SAOUHSC_02525 – Efflux RND transporter permease subunit in Staphylococcus aureus

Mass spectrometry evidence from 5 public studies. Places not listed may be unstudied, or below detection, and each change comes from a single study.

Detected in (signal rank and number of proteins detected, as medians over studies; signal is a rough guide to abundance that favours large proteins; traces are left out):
- cultured cells	#700 of 1500 (4 studies, 550 to 1100)

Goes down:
- monensin-resistant mutant 1 vs susceptible parent strain, in Staphylococcus aureus USA300 JE2 strains grown in Mueller-Hinton broth: 1.4× (n=2)
- monensin-resistant mutant 2 vs susceptible parent strain, in Staphylococcus aureus USA300 JE2 strains grown in Mueller-Hinton broth: 3× (n=2)
- monensin-resistant mutant 3 vs susceptible parent strain, in Staphylococcus aureus USA300 JE2 strains grown in Mueller-Hinton broth: 2× (n=2)
- monensin-resistant mutant 4 vs susceptible parent strain, in Staphylococcus aureus USA300 JE2 strains grown in Mueller-Hinton broth: 3.4× (n=2)

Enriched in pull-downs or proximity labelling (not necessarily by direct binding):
- 3-005-P photoprobe pull-down vs DMSO, in avidin pull-downs from Staphylococcus aureus NCTC 8325 cells: 15× (n=3)

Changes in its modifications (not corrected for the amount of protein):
- S132 and/or S142 and/or S144 phosphorylation (Q2FVZ5): acidic pH 5.5 vs pH 7.4, wild type, in Staphylococcus aureus NCTC 8325 cells: 1.9× higher (n=4)